**Epimerase/dehydratase, putative (SAOUHSC_02737), Staphylococcus aureus [Q2FVH5]**

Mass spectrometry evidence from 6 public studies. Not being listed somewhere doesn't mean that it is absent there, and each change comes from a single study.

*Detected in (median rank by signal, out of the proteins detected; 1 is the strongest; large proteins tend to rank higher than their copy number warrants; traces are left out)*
• cultured cells: #790 of 1500 (5 studies, 480 to 900)

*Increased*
• Staphylococcus aureus USA300 JE2 strains grown in Mueller-Hinton broth | monensin-resistant mutant 1 vs susceptible parent strain | 1.4x (n=2)

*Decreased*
• ciprofloxacin-sensitive Staphylococcus aureus (strain NCTC 8325 background) | A549 cell infection environment vs TSB medium | 1.7x (n=3)
• Staphylococcus aureus USA300 JE2 strains grown in Mueller-Hinton broth | monensin-resistant mutant 2 vs susceptible parent strain | 1.4x (n=2)
• Staphylococcus aureus USA300 JE2 strains grown in Mueller-Hinton broth | monensin-resistant mutant 3 vs susceptible parent strain | 1.3x (n=2)
• Staphylococcus aureus USA300 JE2 strains grown in Mueller-Hinton broth | monensin-resistant mutant 4 vs susceptible parent strain | 1.5x (n=2)